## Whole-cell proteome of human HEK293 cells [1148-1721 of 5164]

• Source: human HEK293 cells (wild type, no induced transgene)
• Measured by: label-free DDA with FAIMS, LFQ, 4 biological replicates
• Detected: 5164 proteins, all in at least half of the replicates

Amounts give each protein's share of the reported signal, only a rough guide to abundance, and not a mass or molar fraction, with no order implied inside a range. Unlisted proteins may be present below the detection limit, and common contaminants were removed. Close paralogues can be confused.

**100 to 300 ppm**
• AASDHPPT L-aminoadipate-semialdehyde dehydrogenase-phosphopantetheinyl transferase
• ABCB7 Iron-sulfur clusters transporter ABCB7, mitochondrial
• ACACA Acetyl-CoA carboxylase 1
• ACBD3 Golgi resident protein GCP60
• ACOT2/ACOT1 Acyl-coenzyme A thioesterase 2, mitochondrial
• ADISSP Adipose-secreted signaling protein
• ADK Adenosine kinase
• ADPGK ADP-dependent glucokinase
• AFDN Afadin
• AGFG1 Arf-GAP domain and FG repeat-containing protein 1
• AGL Glycogen debranching enzyme
• AGPS Alkyldihydroxyacetonephosphate synthase, peroxisomal
• AIMP2 Aminoacyl tRNA synthase complex-interacting multifunctional protein 2
• AIP AH receptor-interacting protein
• AK2 Adenylate kinase 2, mitochondrial
• AKAP12 A-kinase anchor protein 12
• AKR7A2 Aflatoxin B1 aldehyde reductase member 2
• ALDH1B1 Aldehyde dehydrogenase X, mitochondrial
• ALDH3A2 Aldehyde dehydrogenase family 3 member A2
• ANKRD17 Ankyrin repeat domain-containing protein 17
• AP1M1 AP-1 complex subunit mu-1
• AP2A2 AP-2 complex subunit alpha-2
• AP2M1 AP-2 complex subunit mu
• AP3B1 AP-3 complex subunit beta-1
• AP3D1 AP-3 complex subunit delta-1
• AP3M1 AP-3 complex subunit mu-1
• AP3S1 AP-3 complex subunit sigma-1
• APEH Acylamino-acid-releasing enzyme
• AQR RNA helicase aquarius
• ARCN1 Coatomer subunit delta
• ARGLU1 Arginine and glutamate-rich protein 1
• ARHGEF2 Rho guanine nucleotide exchange factor 2
• ARL1 ADP-ribosylation factor-like protein 1
• ARL3 ADP-ribosylation factor-like protein 3
• ASCC1 Activating signal cointegrator 1 complex subunit 1
• ATAD3B ATPase family AAA domain-containing protein 3B
• ATP2B1 Plasma membrane calcium-transporting ATPase 1
• ATP5MF ATP synthase F(0) complex subunit f, mitochondrial
• ATP6AP2 Renin receptor
• BABAM1 BRISC and BRCA1-A complex member 1
• BAZ1B Tyrosine-protein kinase BAZ1B
• BOP1 Ribosome biogenesis protein BOP1
• BRD4 Bromodomain-containing protein 4
• BRI3BP/ARHGEF17 BRI3-binding protein
• BRWD3 Bromodomain and WD repeat-containing protein 3
• BZW2 eIF5-mimic protein 1
• CAPN2 Calpain-2 catalytic subunit
• CAPNS1 Calpain small subunit 1
• CARHSP1 Calcium-regulated heat-stable protein 1
• CARM1 Histone-arginine methyltransferase CARM1
• CAST Calpastatin
• CC2D2A Coiled-coil and C2 domain-containing protein 2A
• CCAR1 Cell division cycle and apoptosis regulator protein 1
• CCDC86 Coiled-coil domain-containing protein 86
• CD151 CD151 antigen
• CD2BP2 CD2 antigen cytoplasmic tail-binding protein 2
• CD9 CD9 antigen
• CDH2 Cadherin-2
• CDK5RAP3 CDK5 regulatory subunit-associated protein 3
• CDV3 Protein CDV3 homolog
• CELF1 CUGBP Elav-like family member 1
• CENPF Centromere protein F
• CFAP298 Cilia- and flagella-associated protein 298
• CFL2 Cofilin-2
• CHAF1B Chromatin assembly factor 1 subunit B
• CHMP2A Charged multivesicular body protein 2a
• CHMP4A Charged multivesicular body protein 4a
• CHTOP Chromatin target of PRMT1 protein
• CIRBP Cold-inducible RNA-binding protein
• CKAP5 Cytoskeleton-associated protein 5
• CLASP1 CLIP-associating protein 1
• CLNS1A Methylosome subunit pICln
• CLPB Mitochondrial disaggregase
• CNOT1 CCR4-NOT transcription complex subunit 1
• CNOT3 CCR4-NOT transcription complex subunit 3
• COLGALT1 Procollagen galactosyltransferase 1
• COMT Catechol O-methyltransferase
• COPE Coatomer subunit epsilon
• COPG1 Coatomer subunit gamma-1
• CORO1B Coronin-1B
• COX15 Heme A synthase COX15
• CPOX Oxygen-dependent coproporphyrinogen-III oxidase, mitochondrial
• CPSF3 Cleavage and polyadenylation specificity factor subunit 3
• CPSF7 Cleavage and polyadenylation specificity factor subunit 7
• CPVL Probable serine carboxypeptidase CPVL
• CSNK2A2 Casein kinase II subunit alpha'
• CSTB Cystatin-B
• CSTF1 Cleavage stimulation factor subunit 1
• CTBP1 C-terminal-binding protein 1
• CTDP1 RNA polymerase II subunit A C-terminal domain phosphatase
• CTNNA1 Catenin alpha-1
• CTSD Cathepsin D
• CUL1 Cullin-1
• CUL2 Cullin-2
• CUL3 Cullin-3
• CUL4B Cullin-4B
• CYC1 Cytochrome c1, heme protein, mitochondrial
• CYFIP1 Cytoplasmic FMR1-interacting protein 1
• DAP3 Small ribosomal subunit protein mS29
• DBNL Drebrin-like protein
• DCAF7 DDB1- and CUL4-associated factor 7
• DCTN3 Dynactin subunit 3
• DDAH1 N(G),N(G)-dimethylarginine dimethylaminohydrolase 1
• DDRGK1 DDRGK domain-containing protein 1
• DDX19A ATP-dependent RNA helicase DDX19A
• DDX42 ATP-dependent RNA helicase DDX42
• DDX47 Probable ATP-dependent RNA helicase DDX47
• DDX50 ATP-dependent RNA helicase DDX50
• DDX52 Probable ATP-dependent RNA helicase DDX52
• DDX56 Probable ATP-dependent RNA helicase DDX56
• DENR Density-regulated protein
• DFFA DNA fragmentation factor subunit alpha
• DHCR7 7-dehydrocholesterol reductase
• DHX30 ATP-dependent RNA helicase DHX30
• DHX37 Probable ATP-dependent RNA helicase DHX37
• DIABLO Diablo IAP-binding mitochondrial protein
• DIAPH3 Protein diaphanous homolog 3
• DLG1 Disks large homolog 1
• DNAAF5 Dynein axonemal assembly factor 5
• DNAJB1 DnaJ homolog subfamily B member 1
• DPM1 Dolichol-phosphate mannosyltransferase subunit 1
• DPP3 Dipeptidyl peptidase 3
• DRG1 Developmentally-regulated GTP-binding protein 1
• DTYMK Thymidylate kinase
• DYNC1LI2 Cytoplasmic dynein 1 light intermediate chain 2
• DYNLL1 Dynein light chain 1, cytoplasmic
• EBP 3-beta-hydroxysteroid-Delta(8),Delta(7)-isomerase
• EDC3 Enhancer of mRNA-decapping protein 3
• EEA1 Early endosome antigen 1
• EFHD2 EF-hand domain-containing protein D2
• EIF2AK2 Interferon-induced, double-stranded RNA-activated protein kinase
• EIF4G2 Eukaryotic translation initiation factor 4 gamma 2
• ELP1 Elongator complex protein 1
• EMC1 ER membrane protein complex subunit 1
• EMD Emerin
• EMG1 Ribosomal RNA small subunit methyltransferase NEP1
• EML4 Echinoderm microtubule-associated protein-like 4
• ENO2 Gamma-enolase
• EPB41L2 Band 4.1-like protein 2
• EPB41L3 Band 4.1-like protein 3
• EPS15 Epidermal growth factor receptor substrate 15
• ERLIN2 Erlin-2
• EXOC5 Exocyst complex component 5
• EXOSC10 Exosome complex component 10
• EXOSC8 Exosome complex component RRP43
• FAF2 FAS-associated factor 2
• FAT1 Protocadherin Fat 1
• FDFT1 Squalene synthase
• FKBP10 Peptidyl-prolyl cis-trans isomerase FKBP10
• FLOT2 Flotillin-2
• FN3KRP Ketosamine-3-kinase
• GAR1 H/ACA ribonucleoprotein complex subunit 1
• GATAD2B Transcriptional repressor p66-beta
• GEMIN4 Gem-associated protein 4
• GET1 Guided entry of tail-anchored proteins factor 1
• GET3 ATPase GET3
• GGCT Gamma-glutamylcyclotransferase
• GINS4 DNA replication complex GINS protein SLD5
• GLA Alpha-galactosidase A
• GLG1 Golgi apparatus protein 1
• GLS Glutaminase kidney isoform, mitochondrial
• GMFB Glia maturation factor beta
• GNA11 Guanine nucleotide-binding protein subunit alpha-11
• GNL3L Guanine nucleotide-binding protein-like 3-like protein
• GNPDA1 Glucosamine-6-phosphate deaminase 1
• GOLM1 Golgi membrane protein 1
• GOLPH3 Golgi phosphoprotein 3
• GPN1 GPN-loop GTPase 1
• GRB2 Growth factor receptor-bound protein 2
• GRHPR Glyoxylate reductase/hydroxypyruvate reductase
• GRSF1 G-rich sequence factor 1
• GSK3A Glycogen synthase kinase-3 alpha
• GSS Glutathione synthetase
• GSTM3 Glutathione S-transferase Mu 3
• GTF2F2 General transcription factor IIF subunit 2
• HAGH Hydroxyacylglutathione hydrolase, mitochondrial
• HAT1 Histone acetyltransferase type B catalytic subunit
• HAUS1 HAUS augmin-like complex subunit 1
• HCFC1 Host cell factor 1
• HDAC2 Histone deacetylase 2
• HERC2 E3 ubiquitin-protein ligase HERC2
• HEXB Beta-hexosaminidase subunit beta
• HMGCS1 Hydroxymethylglutaryl-CoA synthase, cytoplasmic
• HMGN5 High mobility group nucleosome-binding domain-containing protein 5
• HMOX2 Heme oxygenase 2
• HNRNPH2 Heterogeneous nuclear ribonucleoprotein H2
• HSDL2 Hydroxysteroid dehydrogenase-like protein 2
• HSPA4L Heat shock 70 kDa protein 4L
• HSPBP1 Hsp70-binding protein 1
• HTATSF1 17S U2 SnRNP complex component HTATSF1
• IARS2 Isoleucine--tRNA ligase, mitochondrial
• IDH2 Isocitrate dehydrogenase [NADP], mitochondrial
• IFT25 Intraflagellar transport protein 25 homolog
• IKBIP Inhibitor of nuclear factor kappa-B kinase-interacting protein
• ILKAP Integrin-linked kinase-associated serine/threonine phosphatase 2C
• IMP3 U3 small nucleolar ribonucleoprotein protein IMP3
• IPO11 Importin-11
• IPO9 Importin-9
• KDM1A Lysine-specific histone demethylase 1A
• KIF11 Kinesin-like protein KIF11
• KLC1 Kinesin light chain 1
• KPNA1 Importin subunit alpha-5
• KRR1 KRR1 small subunit processome component homolog
• LANCL1 Glutathione S-transferase LANCL1
• LAP3 Cytosol aminopeptidase
• LAS1L Ribosomal biogenesis protein LAS1L
• LGALS3BP Galectin-3-binding protein
• LGMN Legumain
• LIG1 DNA ligase 1
• LIMA1 LIM domain and actin-binding protein 1
• LIN7C Protein lin-7 homolog C
• LMF2 Lipase maturation factor 2
• LSM12 Protein LSM12
• LSM2 U6 snRNA-associated Sm-like protein LSm2
• LSM3 U6 snRNA-associated Sm-like protein LSm3
• LUC7L Putative RNA-binding protein Luc7-like 1
• LYPLAL1 Lysophospholipase-like protein 1
• M6PR Cation-dependent mannose-6-phosphate receptor
• MAN2B1 Lysosomal alpha-mannosidase
• MAP1B Microtubule-associated protein 1B
• MAP2K2 Dual specificity mitogen-activated protein kinase kinase 2
• MAP2K3 Dual specificity mitogen-activated protein kinase kinase 3
• MAT2B Methionine adenosyltransferase 2 subunit beta
• MCCC2 Methylcrotonoyl-CoA carboxylase beta chain, mitochondrial
• MCMBP Mini-chromosome maintenance complex-binding protein
• MDC1 Mediator of DNA damage checkpoint protein 1
• MED16 Mediator of RNA polymerase II transcription subunit 16
• METAP1 Methionine aminopeptidase 1
• METAP2 Methionine aminopeptidase 2
• METTL1 tRNA (guanine-N(7)-)-methyltransferase
• MGST3 Glutathione S-transferase 3, mitochondrial
• MICU1 Calcium uptake protein 1, mitochondrial
• MLEC Malectin
• MMS19 MMS19 nucleotide excision repair protein homolog
• MOB3A MOB kinase activator 3A
• MOGS Mannosyl-oligosaccharide glucosidase
• MOV10 Helicase MOV-10
• MRE11 Double-strand break repair protein MRE11
• MRPL10 Large ribosomal subunit protein uL10m
• MRPL2 Large ribosomal subunit protein uL2m
• MRPL4 Large ribosomal subunit protein uL4m
• MRPS12 Small ribosomal subunit protein uS12m
• MRPS18A Large ribosomal subunit protein mL66
• MRPS22 Small ribosomal subunit protein mS22
• MRPS24 Small ribosomal subunit protein uS3m
• MRPS27 Small ribosomal subunit protein mS27
• MRPS28 Small ribosomal subunit protein bS1m
• MRPS35 Small ribosomal subunit protein mS35
• MSH6 DNA mismatch repair protein Msh6
• MTCH2 Mitochondrial carrier homolog 2
• MTDH Protein LYRIC
• MTRR Methionine synthase reductase
• MYO1D Unconventional myosin-Id
• MYO6 Unconventional myosin-VI
• NAA25 N-alpha-acetyltransferase 25, NatB auxiliary subunit
• NADK2 NAD kinase 2, mitochondrial
• NCAPD2 Condensin complex subunit 1
• NCKAP1 Nck-associated protein 1
• NCLN BOS complex subunit NCLN
• NDRG3 Protein NDRG3
• NDUFA9 NADH dehydrogenase [ubiquinone] 1 alpha subcomplex subunit 9, mitochondrial
• NDUFAF4 NADH dehydrogenase [ubiquinone] 1 alpha subcomplex assembly factor 4
• NDUFB10 NADH dehydrogenase [ubiquinone] 1 beta subcomplex subunit 10
• NDUFS2 NADH dehydrogenase [ubiquinone] iron-sulfur protein 2, mitochondrial
• NDUFS3 NADH dehydrogenase [ubiquinone] iron-sulfur protein 3, mitochondrial
• NDUFV1 NADH dehydrogenase [ubiquinone] flavoprotein 1, mitochondrial
• NELFA Negative elongation factor A
• NHP2 H/ACA ribonucleoprotein complex subunit 2
• NIFK MKI67 FHA domain-interacting nucleolar phosphoprotein
• NIPSNAP1 Protein NipSnap homolog 1
• NIPSNAP2 Protein NipSnap homolog 2
• NLN Neurolysin, mitochondrial
• NOC2L Nucleolar complex protein 2 homolog
• NOC3L Nucleolar complex protein 3 homolog
• NOC4L Nucleolar complex protein 4 homolog
• NOMO3/NOMO2 BOS complex subunit NOMO3
• NOP14 Nucleolar protein 14
• NOP53 Ribosome biogenesis protein NOP53
• NPTN Neuroplastin
• NRAS/HRAS GTPase NRas
• NRBP1 Nuclear receptor-binding protein
• NRDC Nardilysin
• NSA2 Ribosome biogenesis protein NSA2 homolog
• NSF Vesicle-fusing ATPase
• NT5C2 Cytosolic purine 5'-nucleotidase
• NUBP2 Cytosolic Fe-S cluster assembly factor NUBP2
• NUDT11/NUDT10 Diphosphoinositol polyphosphate phosphohydrolase 3-beta
• NUDT19 Acyl-coenzyme A diphosphatase NUDT19
• NUP107 Nuclear pore complex protein Nup107
• NUP133 Nuclear pore complex protein Nup133
• NUP43 Nucleoporin Nup43
• NUP85 Nuclear pore complex protein Nup85
• OGDH 2-oxoglutarate dehydrogenase complex component E1
• OGFOD1 Prolyl 3-hydroxylase OGFOD1
• OGT UDP-N-acetylglucosamine--peptide N-acetylglucosaminyltransferase 110 kDa subunit
• OXCT1 Succinyl-CoA:3-ketoacid coenzyme A transferase 1, mitochondrial
• OXR1 Oxidation resistance protein 1
• OXSR1 Serine/threonine-protein kinase OSR1
• P4HA1 Prolyl 4-hydroxylase subunit alpha-1
• PABPN1 Polyadenylate-binding protein 2
• PAFAH1B3 Platelet-activating factor acetylhydrolase IB subunit alpha1
• PAIP1 Polyadenylate-binding protein-interacting protein 1
• PANK4 4'-phosphopantetheine phosphatase
• PAPSS1 Bifunctional 3'-phosphoadenosine 5'-phosphosulfate synthase 1
• PBK Lymphokine-activated killer T-cell-originated protein kinase
• PCID2 PCI domain-containing protein 2
• PCNP PEST proteolytic signal-containing nuclear protein
• PDE12 2',5'-phosphodiesterase 12
• PDLIM1 PDZ and LIM domain protein 1
• PDLIM5 PDZ and LIM domain protein 5
• PDS5A Sister chromatid cohesion protein PDS5 homolog A
• PDXDC1 Pyridoxal-dependent decarboxylase domain-containing protein 1
• PEG10 Retrotransposon-derived protein PEG10
• PELO Protein pelota homolog
• PEPD Xaa-Pro dipeptidase
• PFDN2 Prefoldin subunit 2
• PFKM ATP-dependent 6-phosphofructokinase, muscle type
• PGM1 Phosphoglucomutase-1
• PGM2 Phosphopentomutase
• PGM3 Phosphoacetylglucosamine mutase
• PHF6 PHD finger protein 6
• PHIP PH-interacting protein
• PITRM1 Presequence protease, mitochondrial
• PLAA Phospholipase A-2-activating protein
• PLCG1 1-phosphatidylinositol 4,5-bisphosphate phosphodiesterase gamma-1
• PLEC Plectin
• PLRG1 Pleiotropic regulator 1
• PM20D2 Xaa-Arg dipeptidase
• PNO1 RNA-binding protein PNO1
• POGLUT3 Protein O-glucosyltransferase 3
• POLA2 DNA polymerase alpha subunit B
• POLD1 DNA polymerase delta catalytic subunit
• POLDIP2 Polymerase delta-interacting protein 2
• POLDIP3 Polymerase delta-interacting protein 3
• POLG DNA polymerase subunit gamma-1
• POLR1C DNA-directed RNA polymerases I and III subunit RPAC1
• POLR2B DNA-directed RNA polymerase II subunit RPB2
• POP7 Ribonuclease P protein subunit p20
• PPA2 Inorganic pyrophosphatase 2, mitochondrial
• PPAT Amidophosphoribosyltransferase
• PPID Peptidyl-prolyl cis-trans isomerase D
• PPIE Peptidyl-prolyl cis-trans isomerase E
• PPME1 Protein phosphatase methylesterase 1
• PPP1CB Serine/threonine-protein phosphatase PP1-beta catalytic subunit
• PPP1R8 Nuclear inhibitor of protein phosphatase 1
• PQBP1 Polyglutamine-binding protein 1
• PRKACA cAMP-dependent protein kinase catalytic subunit alpha
• PRKAG1 5'-AMP-activated protein kinase subunit gamma-1
• PRKAR2A cAMP-dependent protein kinase type II-alpha regulatory subunit
• PRP4K Serine/threonine-protein kinase PRP4 homolog
• PRPF6 Pre-mRNA-processing factor 6
• PRRC2C Protein PRRC2C
• PSMD10 26S proteasome non-ATPase regulatory subunit 10
• PSME1 Proteasome activator complex subunit 1
• PSME2 Proteasome activator complex subunit 2
• PSMF1 Proteasome inhibitor PI31 subunit
• PSMG1 Proteasome assembly chaperone 1
• PSMG2 Proteasome assembly chaperone 2
• PUM3 Pumilio homolog 3
• PUS1 Pseudouridylate synthase 1 homolog
• PUS7 Pseudouridylate synthase 7 homolog
• PWP1 Periodic tryptophan protein 1 homolog
• PWP2 Periodic tryptophan protein 2 homolog
• PYGL Glycogen phosphorylase, liver form
• RAB13 Ras-related protein Rab-13
• RAB1A Ras-related protein Rab-1A
• RAB21 Ras-related protein Rab-21
• RAB2A Ras-related protein Rab-2A
• RAB35 Ras-related protein Rab-35
• RAB3GAP1 Rab3 GTPase-activating protein catalytic subunit
• RAE1 mRNA export factor RAE1
• RANBP2 E3 SUMO-protein ligase RanBP2
• RANBP3 Ran-binding protein 3
• RAVER1 Ribonucleoprotein PTB-binding 1
• RBBP5 Retinoblastoma-binding protein 5
• RBM12 RNA-binding protein 12
• RBM17 Splicing factor 45
• RBM22 Pre-mRNA-splicing factor RBM22
• RBM3 RNA-binding protein 3
• REXO2 Oligoribonuclease, mitochondrial
• RFC2 Replication factor C subunit 2
• RFC4 Replication factor C subunit 4
• RFC5 Replication factor C subunit 5
• RHEB GTP-binding protein Rheb
• RHOT1 Mitochondrial Rho GTPase 1
• RHOT2 Mitochondrial Rho GTPase 2
• RIF1 Telomere-associated protein RIF1
• RNF2 E3 ubiquitin-protein ligase RING2
• RNF213 E3 ubiquitin-protein ligase RNF213
• RPP30 Ribonuclease P protein subunit p30
• RPRD1A Regulation of nuclear pre-mRNA domain-containing protein 1A
• RPS28 Small ribosomal subunit protein eS28
• RPS6KA1 Ribosomal protein S6 kinase alpha-1
• RRP1 Ribosomal RNA processing protein 1 homolog A
• RRP15 RRP15-like protein
• RYBP RING1 and YY1-binding protein
• SAMHD1 Deoxynucleoside triphosphate triphosphohydrolase SAMHD1
• SAP130 Histone deacetylase complex subunit SAP130
• SARM1 NAD(+) hydrolase SARM1
• SCAMP3 Secretory carrier-associated membrane protein 3
• SCML2 Sex comb on midleg-like protein 2
• SCP2 Sterol carrier protein 2
• SCRIB Protein scribble homolog
• SEC22B Vesicle-trafficking protein SEC22b
• SEC23A Protein transport protein Sec23A
• SEC23B Protein transport protein Sec23B
• SEC31A Protein transport protein Sec31A
• SEC63 Translocation protein SEC63 homolog
• SEPHS1 Selenide, water dikinase 1
• SEPTIN8 Septin-8
• SFXN1 Sideroflexin-1
• SH3GLB1 Endophilin-B1
• SHOC2 Leucine-rich repeat protein SHOC-2
• SHTN1 Shootin-1
• SKIC2 Superkiller complex protein 2
• SKIC8 Superkiller complex protein 8
• SLC25A10 Mitochondrial dicarboxylate carrier
• SLC25A13 Electrogenic aspartate/glutamate antiporter SLC25A13, mitochondrial
• SLC29A1 Equilibrative nucleoside transporter 1
• SLC2A1 Solute carrier family 2, facilitated glucose transporter member 1
• SLC3A2 Amino acid transporter heavy chain SLC3A2
• SLK STE20-like serine/threonine-protein kinase
• SMCHD1 Structural maintenance of chromosomes flexible hinge domain-containing protein 1
• SNW1 SNW domain-containing protein 1
• SNX5 Sorting nexin-5
• SOAT1 Sterol O-acyltransferase 1
• SON Protein SON
• SPAG9 C-Jun-amino-terminal kinase-interacting protein 4
• SPCS3 Signal peptidase complex subunit 3
• SPIN1 Spindlin-1
• SRP68 Signal recognition particle subunit SRP68
• SRP72 Signal recognition particle subunit SRP72
• SRPRB Signal recognition particle receptor subunit beta
• SRRM1 Serine/arginine repetitive matrix protein 1
• STAG2 Cohesin subunit SA-2
• STAM Signal transducing adapter molecule 1
• STAT1 Signal transducer and activator of transcription 1-alpha/beta
• STAU1 Double-stranded RNA-binding protein Staufen homolog 1
• STK26 Serine/threonine-protein kinase 26
• STT3A Dolichyl-diphosphooligosaccharide--protein glycosyltransferase subunit STT3A
• SUCLG1 Succinate--CoA ligase [ADP/GDP-forming] subunit alpha, mitochondrial
• SUGP2 SURP and G-patch domain-containing protein 2
• SYAP1 Synapse-associated protein 1
• SYPL1 Synaptophysin-like protein 1
• TACO1 Translational activator of cytochrome c oxidase 1
• TAOK3 Serine/threonine-protein kinase TAO3
• TARS2 Threonine--tRNA ligase, mitochondrial
• TBC1D13 TBC1 domain family member 13
• TBC1D22B TBC1 domain family member 22B
• TBC1D4 TBC1 domain family member 4
• TBL3 Transducin beta-like protein 3
• TBRG4 FAST kinase domain-containing protein 4
• TCEA1 Transcription elongation factor A protein 1
• TCERG1 Transcription elongation regulator 1
• TEX10 Testis-expressed protein 10
• TFRC Transferrin receptor protein 1
• THOC2 THO complex subunit 2
• THOP1 Thimet oligopeptidase
• TIAL1 Nucleolysin TIAR
• TIGAR Fructose-2,6-bisphosphatase TIGAR
• TM9SF2 Transmembrane 9 superfamily member 2
• TM9SF3 Transmembrane 9 superfamily member 3
• TMCO1 Calcium load-activated calcium channel
• TMED4 Transmembrane emp24 domain-containing protein 4
• TMEM43 Transmembrane protein 43
• TMEM97 Sigma intracellular receptor 2
• TMX1 Thioredoxin-related transmembrane protein 1
• TNPO3 Transportin-3
• TOE1 Target of EGR1 protein 1
• TOMM34 Mitochondrial import receptor subunit TOM34
• TOMM70 Mitochondrial import receptor subunit TOM70
• TPP2 Tripeptidyl-peptidase 2
• TPX2 Targeting protein for Xklp2
• TRAPPC3 Trafficking protein particle complex subunit 3
• TRAPPC5 Trafficking protein particle complex subunit 5
• TRIM25 E3 ubiquitin/ISG15 ligase TRIM25
• TRIR Telomerase RNA component interacting RNase
• TRMT1L tRNA (guanine(27)-N(2))-dimethyltransferase
• TRMT61A tRNA (adenine(58)-N(1))-methyltransferase catalytic subunit TRMT61A
• TSNAX Translin-associated protein X
• TSR1 Pre-rRNA-processing protein TSR1 homolog
• TST Thiosulfate sulfurtransferase
• TTC1 Tetratricopeptide repeat protein 1
• TTC4 Tetratricopeptide repeat protein 4
• TUBA1A/TUBA3D/TUBA3C/… Tubulin alpha-1A chain
• TUBB4A Tubulin beta-4A chain
• TWF1 Twinfilin-1
• UBE2D2/UBE2D3 Ubiquitin-conjugating enzyme E2 D2
• UBE2E2 Ubiquitin-conjugating enzyme E2 E2
• UBE2K Ubiquitin-conjugating enzyme E2 K
• UBE2O (E3-independent) E2 ubiquitin-conjugating enzyme
• UBE2Q1 Ubiquitin-conjugating enzyme E2 Q1
• UBE2S Ubiquitin-conjugating enzyme E2 S
• UBE2Z Ubiquitin-conjugating enzyme E2 Z
• UBFD1 Ubiquitin domain-containing protein UBFD1
• UBXN7 UBX domain-containing protein 7
• UCHL3 Ubiquitin carboxyl-terminal hydrolase isozyme L3
• UCHL5 Ubiquitin carboxyl-terminal hydrolase isozyme L5
• UFC1 Ubiquitin-fold modifier-conjugating enzyme 1
• UGP2 UTP--glucose-1-phosphate uridylyltransferase
• UMPS Uridine 5'-monophosphate synthase
• UQCR10 Cytochrome b-c1 complex subunit 9
• USO1 General vesicular transport factor p115
• USP10 Ubiquitin carboxyl-terminal hydrolase 10
• UTP15 U3 small nucleolar RNA-associated protein 15 homolog
• UTP18 U3 small nucleolar RNA-associated protein 18 homolog
• VPS13A Intermembrane lipid transfer protein VPS13A
• VPS4A Vacuolar protein sorting-associated protein 4A
• VPS52 Vacuolar protein sorting-associated protein 52 homolog
• WDR12 Ribosome biogenesis protein WDR12
• WRNIP1 ATPase WRNIP1
• XPNPEP1 Xaa-Pro aminopeptidase 1
• XPO7 Exportin-7
• XPOT Exportin-T
• XRCC1 DNA repair protein XRCC1
• YARS2 Tyrosine--tRNA ligase, mitochondrial
• YKT6 Synaptobrevin homolog YKT6
• YTHDF1 YTH domain-containing family protein 1
• ZC3H14 Zinc finger CCCH domain-containing protein 14
• ZNF326 DBIRD complex subunit ZNF326
• ZRANB2 Zinc finger Ran-binding domain-containing protein 2

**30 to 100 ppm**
• AFG3L2 Mitochondrial inner membrane m-AAA protease component AFG3L2
• ANP32E Acidic leucine-rich nuclear phosphoprotein 32 family member E
• AP2S1 AP-2 complex subunit sigma
• ATAD1 Outer mitochondrial transmembrane helix translocase
• BCAT1 Branched-chain-amino-acid aminotransferase, cytosolic
• CAMK2D Calcium/calmodulin-dependent protein kinase type II subunit delta
• CAT Catalase
• CDK11B/CDK11A Cyclin-dependent kinase 11B
• CLPTM1 Putative lipid scramblase CLPTM1
• COX20 Cytochrome c oxidase assembly protein COX20, mitochondrial
• CRYZL1 Quinone oxidoreductase-like protein 1
• CSNK2B Casein kinase II subunit beta
• CYRIB CYFIP-related Rac1 interactor B
• DCTN4 Dynactin subunit 4
• DDX27 Probable ATP-dependent RNA helicase DDX27
• EXOSC7 Exosome complex component RRP42
• FANCI Fanconi anemia group I protein
• GAPVD1 GTPase-activating protein and VPS9 domain-containing protein 1
• GBF1 Golgi-specific brefeldin A-resistance guanine nucleotide exchange factor 1
• HMBS Porphobilinogen deaminase
• ITPA Inosine triphosphate pyrophosphatase
• KATNA1 Katanin p60 ATPase-containing subunit A1
• KIAA2013 Uncharacterized protein KIAA2013
• LRPAP1 Alpha-2-macroglobulin receptor-associated protein
• ME1 NADP-dependent malic enzyme
• MOB1A/MOB1B MOB kinase activator 1A
• MRI1 Methylthioribose-1-phosphate isomerase
• MRPL19 Large ribosomal subunit protein bL19m
• NAT10 RNA cytidine acetyltransferase
• NCAPG Condensin complex subunit 3
• NCDN Neurochondrin
• NEK9 Serine/threonine-protein kinase Nek9
• NLE1 Notchless protein homolog 1
• NUCB1 Nucleobindin-1
• NUP50 Nuclear pore complex protein Nup50
• PAK1IP1 p21-activated protein kinase-interacting protein 1
• PDCD2L Programmed cell death protein 2-like
• PDS5B Sister chromatid cohesion protein PDS5 homolog B
• QTRT2 Queuine tRNA-ribosyltransferase accessory subunit 2
• RAD21 Double-strand-break repair protein rad21 homolog
• RBBP9 Serine hydrolase RBBP9
• RELA Transcription factor p65
• RGS10 Regulator of G-protein signaling 10
• SDF2L1 Stromal cell-derived factor 2-like protein 1
• SEC23IP SEC23-interacting protein
• SKIC3 Superkiller complex protein 3
• SMARCC2 SWI/SNF complex subunit SMARCC2
• TMED7 Transmembrane emp24 domain-containing protein 7
• TXNDC12 Thioredoxin domain-containing protein 12
• USP39 Ubiquitin carboxyl-terminal hydrolase 39
• WASL Actin nucleation-promoting factor WASL
• WDR5 WD repeat-containing protein 5
• ZC3HAV1 Zinc finger CCCH-type antiviral protein 1